## CALD1 (Caldesmon), Homo sapiens (entries 1 to 241 of 1205)

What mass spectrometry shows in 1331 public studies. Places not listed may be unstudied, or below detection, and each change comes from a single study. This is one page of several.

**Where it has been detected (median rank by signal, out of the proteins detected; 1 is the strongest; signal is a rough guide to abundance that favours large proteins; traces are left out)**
astrocytes (Homo sapiens with Severe acute respiratory syndrome coronavirus 2) [no. 8 of 5600 (1 study)]
chorionic villus [no. 3 of 680 (1 study)]
bone marrow mesenchymal stromal cells [no. 14 of 4800 (2 studies, 10 to 18)]
astrocytes (Homo sapiens with Human immunodeficiency virus 1 with Severe acute respiratory syndrome coronavirus 2) [no. 16 of 5600 (1 study)]
hepatic stellate cells [no. 20 of 6400 (1 study)]
colon submucosa/wall [no. 14 of 3000 (1 study)]
HFFF2 cells [no. 22 of 6700 (1 study)]
osteoblasts [no. 23 of 7100 (1 study)]
myoblasts (Homo sapiens with Zika virus) [no. 16 of 3300 (1 study)]
coronary artery smooth muscle cells [no. 19 of 3600 (2 studies, 18 to 20)]
menstrual blood-derived mesenchymal stem cells [no. 12 of 1300 (1 study)]
HLE-B3 cells [no. 23 of 4600 (1 study)]
meibomian gland carcinoma cells [no. 23 of 3800 (1 study)]
spleen [no. 23 of 3200 (1 study)]
PANC-1 and stellate cell co-culture [no. 21 of 2200 (1 study)]
Hs 578T cells [no. 36 of 5600 (2 studies, 9 to 62)]
SK-N-SH cells (Homo sapiens with Severe acute respiratory syndrome coronavirus 2) [no. 33 of 4600 (1 study)]
fibroblasts (Homo sapiens with Murine respirovirus) [no. 42 of 7300 (1 study)]
kidney tubular epithelial cells [no. 48 of 9200 (1 study)]
foreskin fibroblasts [no. 29 of 3000 (3 studies, 25 to 290)]
endometrial stromal cells [no. 19 of 1300 (1 study)]
valve interstitial cells [no. 47 of 7600 (1 study)]
KURAMOCHI cells [no. 40 of 5100 (1 study)]
myoblasts [no. 30 of 2700 (2 studies, 20 to 39)]
cortex-derived Silk-Ovarioids [no. 14 of 580 (1 study)]
MRC-5 cells (Homo sapiens with Simian adenovirus Y25 with Severe acute respiratory syndrome coronavirus 2) [no. 47 of 5900 (1 study)]
neuroepithelial stem cells [no. 35 of 3200 (1 study)]
dental pulp stem cells [no. 42 of 4400 (1 study)]
outer foreskin [no. 16 of 600 (1 study)]
HFFF-TERT fibroblasts [no. 54 of 6900 (2 studies, 30 to 79)]
HFFF-TERT fibroblasts (Homo sapiens with Vaccinia virus) [no. 56 of 6900 (2 studies, 29 to 84)]
SK-N-SH cells [no. 41 of 3300 (1 study)]
embryoid bodies [no. 61 of 7200 (1 study)]
mesenchymal stem cells [no. 50 of 4800 (4 studies, 13 to 82)]
infrarenal aorta [no. 36 of 2300 (1 study)]
TIG-3 cells [no. 61 of 6700 (1 study)]
inner foreskin [no. 18 of 580 (1 study)]
tumor [no. 59 of 6200 (1 study)]
iPSC-derived astrocytes (Homo sapiens with JC polyomavirus) [no. 66 of 7600 (1 study)]
dermal fibroblasts [no. 56 of 5300 (10 studies, middle half 33 to 69)]
mesangial cells [no. 63 of 6800 (1 study)]
HFF-1 cells (Homo sapiens with Monkeypox virus) [no. 42 of 3000 (1 study)]
luminal progenitor cells [no. 60 of 5800 (1 study)]
SK-N-SH cells (Homo sapiens with West Nile virus) [no. 45 of 3200 (1 study)]
SK-N-SH cells (Homo sapiens with Japanese encephalitis virus) [no. 45 of 3200 (1 study)]
pancreatic stroma [no. 36 of 2000 (1 study)]
KGN cells [no. 54 of 4100 (3 studies, 41 to 57)]
3D bone model [no. 49 of 3300 (1 study)]
prostate [no. 43 of 2500 (5 studies, 11 to 890)]
medulla-derived Silk-Ovarioids [no. 21 of 580 (1 study)]
fibroblasts [no. 68 of 5700 (6 studies, 27 to 180)]
bone marrow stromal stem cells [no. 55 of 3700 (1 study)]
cardiac fibroblasts [no. 53 of 3200 (2 studies, 38 to 68)]
pancreatic neuroendocrine neoplasm [no. 81 of 7000 (1 study)]
HFF-1 cells (Homo sapiens with Human betaherpesvirus 5) [no. 69 of 5100 (1 study)]
AC16 cells (Homo sapiens with Severe acute respiratory syndrome coronavirus 2) [no. 65 of 4400 (1 study)]
bone marrow mesenchymal progenitor cells [no. 58 of 3500 (1 study)]
BeWo b30 cells [no. 63 of 4000 (1 study)]
BJ-5ta cells [no. 81 of 6400 (1 study)]
bone marrow-derived mesenchymal stromal cells [no. 26 of 650 (1 study)]
pancreatic tumor stroma [no. 45 of 1900 (1 study)]
Hs68 cells [no. 35 of 1200 (1 study)]
skin fibroblasts [no. 64 of 3800 (9 studies, middle half 44 to 83)]
iPSC-derived retinal pigment epithelium [no. 92 of 7600 (1 study)]
exocrine pancreas parenchyma [no. 54 of 2500 (1 study)]
pancreatic tumor [no. 96 of 7600 (3 studies, 53 to 98)]
testicular peritubular cells [no. 60 of 2600 (2 studies, 47 to 74)]
cytotrophoblast progenitor cells [no. 65 of 2900 (1 study)]
placental villi [no. 69 of 3200 (1 study)]
MRC-5 cells [no. 73 of 3500 (3 studies, 43 to 110)]
metastatic pancreatic ductal adenocarcinoma tumor [no. 110 of 7000 (1 study)]
retinal pigment epithelium [no. 110 of 7100 (1 study)]
urothelial cells [no. 110 of 7500 (1 study)]
SGBS preadipocytes [no. 66 of 2600 (1 study)]
hTERT-BJ-5ta fibroblasts [no. 63 of 2300 (1 study)]
fibroblasts (Homo sapiens with Human betaherpesvirus 5) [no. 110 of 6900 (1 study)]
blood platelets [no. 67 of 2600 (4 studies, 27 to 85)]
thoracic aorta [no. 110 of 6800 (1 study)]
femoral artery [no. 81 of 3600 (1 study)]
platelets [no. 76 of 3100 (7 studies, 38 to 1800)]
Huh7 cells (Homo sapiens with SARS coronavirus) [no. 110 of 6500 (1 study)]
myotubes [no. 69 of 2500 (3 studies, 40 to 140)]
1BR3-hTERT cells [no. 120 of 7400 (1 study)]
pericytes (Homo sapiens with Severe acute respiratory syndrome coronavirus 2) [no. 110 of 6500 (1 study)]
urothelial cells (Homo sapiens with BK polyomavirus) [no. 120 of 7500 (1 study)]
fibroblastic foci [no. 64 of 2000 (2 studies, 32 to 95)]
placental villi (Homo sapiens with Zika virus) [no. 81 of 3200 (1 study)]
K029A cells [no. 120 of 6600 (1 study)]
adipose-derived stem cells [no. 80 of 3100 (1 study)]
bronchial epithelial cells (Homo sapiens with Severe acute respiratory syndrome coronavirus 2) [no. 110 of 5400 (1 study)]
iPSC-derived endothelial cells [no. 120 of 6700 (1 study)]
podocytes [no. 78 of 2700 (2 studies, 46 to 110)]
pericytes (Homo sapiens with Human immunodeficiency virus 1 with Severe acute respiratory syndrome coronavirus 2) [no. 120 of 6500 (1 study)]
bronchial epithelial cells (Homo sapiens with Severe acute respiratory syndrome-related coronavirus) [no. 110 of 5400 (1 study)]
iris [no. 81 of 2800 (1 study)]
SNU-423 cells [no. 130 of 6600 (1 study)]
trophectoderm stem cells [no. 86 of 3000 (1 study)]
synovial fibroblasts [no. 73 of 2200 (3 studies, 19 to 140)]
umbilical artery [no. 36 of 500 (1 study)]
HFF-1 cells [no. 110 of 4700 (4 studies, 39 to 300)]
MD55A3 cells [no. 140 of 7700 (1 study)]
lymph node perfusate [no. 64 of 1500 (1 study)]
iPSC-derived astrocytes [no. 140 of 6800 (4 studies, 71 to 530)]
cancer-associated fibroblasts [no. 140 of 6700 (2 studies, 43 to 240)]
ERα-CALUX cells [no. 120 of 4700 (1 study)]
testis [no. 110 of 3900 (2 studies, 81 to 140)]
DKFZ-BT40 cells [no. 130 of 5600 (1 study)]
iPSC-derived myoblasts [no. 130 of 5700 (1 study)]
gastric tumor stroma [no. 70 of 1500 (1 study)]
lentoid bodies [no. 170 of 8700 (1 study)]
astrocytes [no. 110 of 4000 (3 studies, 4 to 130)]
HFFF-TERT fibroblasts (Homo sapiens with Human betaherpesvirus 5) [no. 160 of 7000 (2 studies, 140 to 170)]
bronchial epithelial cells [no. 110 of 3700 (3 studies, 110 to 1600)]
Tig120 fibroblasts [no. 110 of 3500 (1 study)]
ovarian tumor [no. 160 of 7300 (3 studies, 110 to 550)]
WM239A cells [no. 160 of 7200 (1 study)]
synovial membrane [no. 160 of 7000 (1 study)]
midbrain organoids [no. 160 of 6300 (1 study)]
ARPE-19 cells [no. 160 of 6600 (2 studies, 50 to 280)]
MEL202 R625G-DEG cells [no. 180 of 7900 (1 study)]
metastatic tumor [no. 92 of 2100 (1 study)]
fibroblasts (Homo sapiens with human cytomegalovirus) [no. 170 of 6600 (1 study)]
BT40 cells [no. 140 of 4600 (1 study)]
HCA2 fibroblasts [no. 92 of 2000 (1 study)]
RCC4 cells [no. 170 of 6300 (1 study)]
left atrium [no. 150 of 5300 (1 study)]
liver metastasis [no. 180 of 7000 (1 study)]
carotid atherosclerotic plaque [no. 120 of 3000 (2 studies, 36 to 200)]
HFE145 cells [no. 100 of 2400 (1 study)]
internal thoracic artery endothelial cells [no. 120 of 3000 (1 study)]
colon [no. 130 of 3500 (10 studies, middle half 94 to 270)]
olfactory mucosa [no. 130 of 3300 (1 study)]
hTERT RPE-1 cells [no. 180 of 7100 (3 studies, 180 to 300)]
kidney tubules [no. 160 of 5000 (1 study)]
induced hepatocytes [no. 170 of 5900 (1 study)]
brown adipocytes [no. 120 of 3100 (1 study)]
dermal lymphatic endothelial cells [no. 150 of 4600 (1 study)]
glomerulus [no. 85 of 1400 (5 studies, 39 to 150)]
U251 cells [no. 170 of 5400 (3 studies, 100 to 370)]
451Lu cells [no. 150 of 4000 (1 study)]
mitral valve [no. 100 of 1900 (2 studies, 66 to 140)]
cancer cell lines [no. 200 of 7300 (1 study)]
coronary artery endothelial cells [no. 150 of 3900 (4 studies, 98 to 450)]
peripheral blood mononuclear cells [no. 190 of 6100 (4 studies, 55 to 1400)]
Huh7 cells (Homo sapiens with Severe acute respiratory syndrome coronavirus 2) [no. 190 of 5900 (2 studies, 130 to 250)]
WI-38 cells [no. 120 of 2500 (1 study)]
gingival fibroblasts (Homo sapiens with Human alphaherpesvirus 1) [no. 180 of 5200 (1 study)]
AC16 cells [no. 210 of 6500 (2 studies, 140 to 270)]
hepatocyte-like cells [no. 150 of 3300 (1 study)]
cholangiocytes [no. 230 of 7500 (1 study)]
HK-2 cells (Homo sapiens with Severe acute respiratory syndrome coronavirus 2) [no. 180 of 4300 (1 study)]
WPMY-1 cells [no. 150 of 3100 (1 study)]
glomeruli [no. 99 of 1300 (4 studies, 51 to 140)]
BLM cells [no. 240 of 7700 (1 study)]
nasal mucosa [no. 140 of 2400 (2 studies, 120 to 150)]
skeletal muscle myotubes [no. 160 of 3400 (2 studies, 160 to 170)]
melanoma tumor [no. 150 of 2700 (1 study)]
mammary epithelial and breast cancer cell lines [no. 190 of 4300 (1 study)]
bone marrow mesenchymal stem cells [no. 180 of 4000 (3 studies, 78 to 320)]
hCMEC/D3 cells [no. 210 of 5500 (2 studies, 190 to 240)]
C-28/I2 cells [no. 180 of 3800 (1 study)]
oral squamous cell carcinoma tissue [no. 120 of 1700 (1 study)]
colorectal tumor [no. 190 of 4000 (5 studies, 110 to 430)]
SK-MEL-147 cells [no. 260 of 8000 (1 study)]
LX-2 cells [no. 250 of 7300 (2 studies, 77 to 430)]
HFFF-TERT fibroblasts (Homo sapiens with human cytomegalovirus) [no. 220 of 5800 (1 study)]
renal proximal tubular epithelial cells [no. 260 of 7500 (1 study)]
kidney tubulointerstitium [no. 250 of 6800 (1 study)]
osteosarcoma cells [no. 250 of 7100 (1 study)]
HPNE cells [no. 160 of 2600 (2 studies, 97 to 210)]
head and neck squamous cell carcinoma tumor [no. 290 of 9200 (1 study)]
colon mucosa [no. 190 of 3700 (4 studies, 100 to 280)]
GAMG cells [no. 260 of 7000 (2 studies, 180 to 330)]
SNU-387 cells [no. 250 of 6300 (2 studies, 210 to 280)]
pericytes [no. 250 of 6500 (1 study)]
RD cells (Homo sapiens with Enterovirus A71) [no. 160 of 2600 (1 study)]
coronary artery [no. 95 of 880 (1 study)]
pancreatic tumor epithelium [no. 180 of 3200 (1 study)]
paraganglioma [no. 190 of 3500 (1 study)]
renal proximal tubular epithelial cells (Homo sapiens with BK polyomavirus) [no. 280 of 7500 (1 study)]
carotid artery [no. 120 of 1200 (2 studies, 79 to 150)]
HUVEC [no. 260 of 6000 (7 studies, 130 to 760)]
hepatic progenitor cells [no. 200 of 3400 (1 study)]
glioblastoma cells [no. 210 of 3600 (7 studies, 12 to 1300)]
appendix [no. 160 of 2000 (1 study)]
breast lobules [no. 110 of 900 (1 study)]
ovarian carcinoma [no. 240 of 4400 (1 study)]
seminal vesicle [no. 150 of 1800 (1 study)]
GSC456 glioblastoma stem cells [no. 300 of 7000 (1 study)]
right atrium [no. 260 of 5200 (2 studies, 180 to 340)]
iPSC-derived cardiac cells [no. 300 of 6800 (1 study)]
cultured breast cell line [no. 310 of 6900 (1 study)]
trigeminal ganglion [no. 180 of 2300 (1 study)]
low-grade serous ovarian carcinoma cell lines [no. 280 of 5500 (1 study)]
visceral adipose tissue [no. 180 of 2300 (3 studies, 130 to 540)]
HMC3 cells [no. 340 of 8100 (2 studies, 180 to 510)]
Huh7 cells (Homo sapiens with MERS coronavirus) [no. 320 of 6900 (1 study)]
A-498 cells [no. 280 of 5300 (2 studies, 62 to 510)]
glioblastoma tumor [no. 220 of 3100 (1 study)]
uterosacral ligament [no. 120 of 870 (1 study)]
RPTEC/TERT1 cells [no. 210 of 2700 (1 study)]
lung tumor [no. 280 of 4700 (5 studies, 180 to 390)]
urinary bladder [no. 230 of 3100 (2 studies, 74 to 390)]
aortic valve [no. 260 of 3800 (1 study)]
BT-549 cells [no. 320 of 5900 (4 studies, 260 to 600)]
ChiPS4 cells [no. 260 of 3900 (1 study)]
meninges [no. 220 of 2800 (2 studies, 81 to 360)]
ACHN cells [no. 250 of 3400 (1 study)]
DAOY cells [no. 330 of 5900 (2 studies, 300 to 360)]
esophagus [no. 290 of 4600 (4 studies, 180 to 310)]
epithelium overlying fibroblastic foci [no. 220 of 2500 (1 study)]
arterial media [no. 110 of 670 (1 study)]
HMEC-1 cells [no. 260 of 3300 (1 study)]
ileum [no. 270 of 3500 (1 study)]
ovary [no. 270 of 3600 (2 studies, 220 to 320)]
adrenal gland [no. 360 of 6300 (3 studies, 160 to 790)]
muscle-tendon tissue [no. 250 of 3000 (1 study)]
sural nerve [no. 140 of 920 (1 study)]
blood outgrowth endothelial cells [no. 420 of 8300 (1 study)]
neural stem cells [no. 430 of 8400 (2 studies, 140 to 720)]
SK-MEL-28 cells [no. 400 of 7000 (2 studies, 360 to 430)]
umbilical vein endothelial cells [no. 300 of 4100 (6 studies, 96 to 1300)]
kidney cortex [no. 280 of 3600 (2 studies, 120 to 450)]
liver sinusoidal endothelial cells [no. 400 of 6800 (1 study)]
skeletal muscle interstitial fluid [no. 95 of 380 (1 study)]
occipital artery [no. 320 of 4200 (1 study)]
Flp-In T-REx 293 cells [no. 450 of 8300 (1 study)]
brain microvascular endothelial cells [no. 360 of 4900 (5 studies, 210 to 560)]
SCC13 cells [no. 340 of 4400 (1 study)]
limbal epithelial stem cells [no. 330 of 4100 (1 study)]
aortic smooth muscle cells [no. 370 of 5300 (1 study)]
NCI-H838 cells [no. 290 of 3100 (1 study)]
Huh7 cells [no. 420 of 6500 (14 studies, middle half 220 to 840)]
ACH-3P cells [no. 260 of 2600 (1 study)]
oral squamous cell carcinoma [no. 360 of 4600 (1 study)]
decidua [no. 230 of 1900 (1 study)]
HFFF2 cells (Homo sapiens with Human betaherpesvirus 5) [no. 440 of 6800 (1 study)]
lymph [no. 86 of 250 (1 study)]
Hep3B2.1-7 cells [no. 440 of 6600 (1 study)]
neural progenitor cells [no. 420 of 5700 (5 studies, 240 to 1900)]
intracranial artery [no. 120 of 420 (1 study)]